# Fjoh_5008 Transporter in Flavobacterium johnsoniae

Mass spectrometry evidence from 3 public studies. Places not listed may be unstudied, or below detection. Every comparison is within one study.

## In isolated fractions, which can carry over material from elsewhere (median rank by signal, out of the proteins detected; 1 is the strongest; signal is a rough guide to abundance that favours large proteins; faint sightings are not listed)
  cultured cells, outer membrane	no. 5 of 1800 (1 study)
  cultured cells, soluble fraction	no. 220 of 2400 (1 study)
  cultured cells, membranes	no. 220 of 1700 (2 studies, 200 to 230)
  cultured cells, culture medium	no. 340 of 1200 (1 study)